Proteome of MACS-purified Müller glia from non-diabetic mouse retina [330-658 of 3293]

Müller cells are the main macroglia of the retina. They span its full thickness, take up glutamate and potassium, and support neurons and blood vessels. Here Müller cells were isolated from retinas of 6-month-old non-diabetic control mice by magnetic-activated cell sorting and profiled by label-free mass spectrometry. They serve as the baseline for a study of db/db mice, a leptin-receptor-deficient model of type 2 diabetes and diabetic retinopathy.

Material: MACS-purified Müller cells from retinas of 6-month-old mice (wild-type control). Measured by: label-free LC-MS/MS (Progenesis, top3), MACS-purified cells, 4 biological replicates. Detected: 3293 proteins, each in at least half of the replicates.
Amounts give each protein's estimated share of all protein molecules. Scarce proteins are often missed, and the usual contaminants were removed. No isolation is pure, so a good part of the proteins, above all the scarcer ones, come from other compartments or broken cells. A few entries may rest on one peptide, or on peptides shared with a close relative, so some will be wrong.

330. HSD17B10: 0.042%
331. PFN2: 0.042%
332. LTA4H: 0.042%
333. EIF4A2: 0.041%
334. HNRNPU Hnrnpu: 0.041%
335. AIFM1: 0.041%
336. SLC7A8: 0.041%
337. SLC1A2: 0.041%
338. PDC: 0.04%
339. HSD17B12: 0.04%
340. ACTR2: 0.04%
341. ACADM Acadm: 0.04%
342. EPB4.1: 0.04%
343. GLS: 0.04%
344. AP2A1: 0.039%
345. BBS7: 0.039%
346. HBB-BS: 0.039%
347. GSTM1: 0.039%
348. CKMT1: 0.039%
349. RPN1: 0.039%
350. COTL1: 0.039%
351. CYP2D22: 0.038%
352. ACTR3: 0.038%
353. OXCT1: 0.038%
354. P4HB: 0.038%
355. FBXO2: 0.038%
356. AGPAT3 Agpat3: 0.037%
357. DDOST Ddost: 0.037%
358. GNB3: 0.037%
359. ANXA6: 0.037%
360. ALDH9A1: 0.037%
361. PRPF8: 0.037%
362. EPHX2: 0.036%
363. ARHGAP1 Arhgap1: 0.036%
364. ACLY: 0.036%
365. TCF7L2: 0.036%
366. 2010107E04RIK: 0.036%
367. IDH1: 0.036%
368. NDUFB3 Ndufb3: 0.036%
369. MT-CO3: 0.036%
370. RAP1A: 0.035%
371. FH1: 0.035%
372. CBR1: 0.035%
373. TMED2: 0.035%
374. SNAP25: 0.035%
375. CROT: 0.035%
376. FXYD1: 0.035%
377. ADD3: 0.035%
378. SNAP91: 0.034%
379. ANKDD1A Ankdd1a: 0.034%
380. RAB18: 0.034%
381. PSMD2: 0.034%
382. HSPA4L: 0.034%
383. ACSL3: 0.034%
384. EPB4.1L3: 0.034%
385. CCT6A: 0.033%
386. TUBB2A: 0.033%
387. CYB5A: 0.033%
388. MT-ND3: 0.033%
389. RAP1GDS1: 0.033%
390. MT-CO1: 0.033%
391. TMX1: 0.033%
392. DDAH1: 0.032%
393. CCT7: 0.032%
394. PITPNA Pitpna: 0.032%
395. SNTB1: 0.032%
396. CDS2: 0.032%
397. SLC14A1: 0.032%
398. ISOC1: 0.032%
399. RDH12: 0.032%
400. SLC35C2: 0.032%
401. AP2S1: 0.032%
402. ECHS1: 0.032%
403. TXLNG Txlng: 0.032%
404. CAPN2: 0.031%
405. NDUFA9 Ndufa9: 0.031%
406. NME1: 0.031%
407. NDUFA10 Ndufa10: 0.031%
408. PSMD3: 0.031%
409. UQCR10: 0.031%
410. DPYSL3 Dpysl3: 0.031%
411. ACAD9: 0.031%
412. ARPC2: 0.031%
413. TECR: 0.031%
414. DSTN: 0.03%
415. RPL35A: 0.03%
416. MATK: 0.03%
417. CTBP2: 0.03%
418. ABCA8A: 0.03%
419. PARP1: 0.03%
420. GABBR1 Gabbr1: 0.03%
421. PAFAH1B1 Pafah1b1: 0.03%
422. RCVRN Rcvrn: 0.029%
423. INPP5D: 0.029%
424. RAB5A: 0.029%
425. MARC2: 0.029%
426. TMEM65: 0.029%
427. CRMP1: 0.029%
428. AK9: 0.029%
429. PPA1: 0.029%
430. SEC22B: 0.029%
431. RAB5B: 0.029%
432. HSDL1: 0.029%
433. POLR2A: 0.029%
434. FOLH1: 0.029%
435. CFAP46: 0.029%
436. AHCYL1 Ahcyl1: 0.029%
437. MYO5A: 0.028%
438. SH3GL2: 0.028%
439. HMGB1: 0.028%
440. CCT5: 0.028%
441. IARS2: 0.028%
442. PFKM: 0.028%
443. PPP2CA: 0.028%
444. TUFM: 0.028%
445. CD81: 0.028%
446. MUC2: 0.028%
447. CP: 0.028%
448. SEPT2: 0.027%
449. MYOF: 0.027%
450. APOO: 0.027%
451. HNRNPA2B1 Hnrnpa2b1: 0.027%
452. ACTR1B: 0.027%
453. SELENBP1 Selenbp1: 0.027%
454. ATP5K: 0.027%
455. COX4I2: 0.027%
456. PCYOX1 Pcyox1: 0.027%
457. D10JHU81E: 0.026%
458. STX3: 0.026%
459. ILF2: 0.026%
460. SAMM50: 0.026%
461. CNDP2: 0.026%
462. HKDC1: 0.026%
463. DPYSL5 Dpysl5: 0.026%
464. GNAS: 0.026%
465. MGST1: 0.026%
466. LONP1: 0.026%
467. PRKAR2A Prkar2a: 0.026%
468. ATIC: 0.026%
469. CHRNA10 Chrna10: 0.026%
470. RNH1: 0.026%
471. GSTT3: 0.025%
472. AUH: 0.025%
473. HSPA9: 0.025%
474. PSMA7: 0.025%
475. ILF3: 0.025%
476. RAP1B: 0.025%
477. GM11273: 0.025%
478. HTATSF1 Htatsf1: 0.025%
479. GNB2L1: 0.025%
480. DDX5: 0.024%
481. DECR1: 0.024%
482. PRKACB Prkacb: 0.024%
483. MTHFD1 Mthfd1: 0.024%
484. OTUB1: 0.024%
485. GNB5: 0.024%
486. ACAT1: 0.024%
487. HIST2H2AA1: 0.024%
488. RPL18: 0.024%
489. RPL9: 0.024%
490. NDUFA13 Ndufa13: 0.024%
491. CDH4: 0.023%
492. GRK1: 0.023%
493. RGS6: 0.023%
494. STON1: 0.023%
495. HPRT: 0.023%
496. TTYH1: 0.023%
497. KPNB1: 0.023%
498. PRKG1: 0.023%
499. RTN1: 0.023%
500. TSN: 0.023%
501. FAHD2A: 0.023%
502. ACADVL Acadvl: 0.023%
503. PSMD12: 0.023%
504. GNA11: 0.023%
505. GPS1: 0.023%
506. PDIA4: 0.023%
507. HSPA1A: 0.022%
508. SUCLG1 Suclg1: 0.022%
509. H1F0: 0.022%
510. RPS3: 0.022%
511. HIBCH Hibch: 0.022%
512. PFN1: 0.022%
513. GNG3: 0.022%
514. CCT2: 0.022%
515. MAPK3: 0.022%
516. HADH: 0.022%
517. HIST1H3F: 0.022%
518. MPST: 0.022%
519. DARS: 0.022%
520. CADPS Cadps: 0.021%
521. NDUFS7 Ndufs7: 0.021%
522. REEP6: 0.021%
523. ACAA2: 0.021%
524. FSCN1: 0.021%
525. SAR1A: 0.021%
526. OPA1: 0.021%
527. NCKAP1 Nckap1: 0.021%
528. 9530053A07RIK: 0.021%
529. IMPA1: 0.021%
530. TNPO1: 0.021%
531. CNTNAP2 Cntnap2: 0.021%
532. KDM5B: 0.021%
533. METTL7A1 Mettl7a1: 0.021%
534. RAC3: 0.021%
535. CNP: 0.021%
536. SMOX: 0.021%
537. RDX: 0.021%
538. MTCH1: 0.021%
539. ATP6AP2: 0.02%
540. ADD1: 0.02%
541. PRKCA Prkca: 0.02%
542. CAP1: 0.02%
543. RPS4X: 0.02%
544. AKR1A1: 0.02%
545. AARS: 0.02%
546. SLC1A4: 0.02%
547. BDH1: 0.02%
548. VAPA: 0.02%
549. CAV1: 0.02%
550. SPR: 0.02%
551. IDH3G: 0.02%
552. VPS29: 0.02%
553. ABCA8B: 0.02%
554. IPO5: 0.02%
555. INPP1: 0.02%
556. PSMD7: 0.02%
557. INPP5B: 0.02%
558. SYNE2: 0.02%
559. PDHA1: 0.02%
560. SCAMP1 Scamp1: 0.019%
561. SCRN1: 0.019%
562. GAD1: 0.019%
563. CPT1A: 0.019%
564. SEPT6: 0.019%
565. SYN1: 0.019%
566. MTCH2: 0.019%
567. CDIPT Cdipt: 0.019%
568. ATAD1: 0.019%
569. TUBA4A: 0.019%
570. CD47: 0.019%
571. DNAJC6 Dnajc6: 0.019%
572. DPP6: 0.019%
573. PARK7: 0.019%
574. TNS3: 0.019%
575. SFPQ: 0.019%
576. PRKCB Prkcb: 0.019%
577. ARPC4: 0.019%
578. BPNT1: 0.019%
579. HNRNPM Hnrnpm: 0.019%
580. PAK2: 0.019%
581. MT-ND5: 0.019%
582. ZMPSTE24 Zmpste24: 0.019%
583. WARS: 0.018%
584. HADHA Hadha: 0.018%
585. NDUFB11 Ndufb11: 0.018%
586. SYNJ1: 0.018%
587. NARS: 0.018%
588. PPP2R5E: 0.018%
589. MPDU1: 0.018%
590. ACSL6: 0.018%
591. ARL6IP5: 0.018%
592. NNT: 0.018%
593. PGM3: 0.018%
594. GLOD4: 0.018%
595. NCBP1: 0.018%
596. ATP6V0C: 0.018%
597. ASNA1: 0.018%
598. BLVRA Blvra: 0.018%
599. ANP32A: 0.018%
600. SLC30A9: 0.018%
601. RAB6A: 0.018%
602. H13: 0.018%
603. PURA: 0.018%
604. MYH14: 0.018%
605. AP3D1: 0.017%
606. APOA1BP: 0.017%
607. SARS: 0.017%
608. CKAP4: 0.017%
609. MGEA5: 0.017%
610. PRPS1: 0.017%
611. SKP1A: 0.017%
612. TOMM40: 0.017%
613. SDHC: 0.017%
614. PLS3: 0.017%
615. HIST1H1B: 0.017%
616. UGP2: 0.017%
617. PSMD11: 0.017%
618. ATP2B3: 0.017%
619. ARPC1A: 0.017%
620. NDUFA6 Ndufa6: 0.017%
621. TMX3: 0.017%
622. CNGA1: 0.016%
623. ARF4: 0.016%
624. ALG2: 0.016%
625. GPD1L: 0.016%
626. IVD: 0.016%
627. GNG2: 0.016%
628. PPT1: 0.016%
629. NQO1: 0.016%
630. STOML2 Stoml2: 0.016%
631. LANCL2 Lancl2: 0.016%
632. PYGL: 0.016%
633. KRT19: 0.016%
634. UGGT1: 0.016%
635. CAPN8: 0.016%
636. AHCYL2 Ahcyl2: 0.016%
637. PRKACA Prkaca: 0.016%
638. SLC2A3: 0.016%
639. SURF4: 0.016%
640. TUBAL3 Tubal3: 0.016%
641. CADM3: 0.016%
642. UBE2N: 0.016%
643. ALDH1A7: 0.016%
644. GNAZ: 0.016%
645. ISOC2A: 0.016%
646. DPP3: 0.016%
647. NCEH1: 0.016%
648. DNAJC13 Dnajc13: 0.016%
649. 6430548M08RIK: 0.016%
650. FUNDC2 Fundc2: 0.016%
651. GNGT1: 0.016%
652. PCX: 0.016%
653. DCTN1: 0.016%
654. ADK: 0.016%
655. POR: 0.016%
656. CSE1L: 0.016%
657. GLDC: 0.016%
658. RPSA: 0.016%